## LOC100813414 Lipase_GDSL domain-containing protein in Glycine max [I1JRU5]

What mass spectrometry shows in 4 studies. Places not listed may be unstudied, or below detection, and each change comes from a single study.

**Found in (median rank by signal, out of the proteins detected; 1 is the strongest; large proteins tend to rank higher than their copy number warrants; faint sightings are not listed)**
• leaf	#720 of 1800 (3 studies, 440 to 1100)
• root	#2800 of 5500 (1 study)

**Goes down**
• first trifoliate leaves of soybean (Williams 82) seedlings grown hydroponically | low phosphate vs high phosphate | quantified only in High phosphate (n=3)
• roots including hypocotyl of 4-day-old soybean seedlings, cultivar Enrei | flooding (2 days) vs non-flooded, in wild type | 4.6x (n=3)
• roots including hypocotyl of 4-day-old soybean seedlings, flooding-tolerant mutant line | flooding (2 days) vs non-flooded, in mutant line | 3.7x (n=3)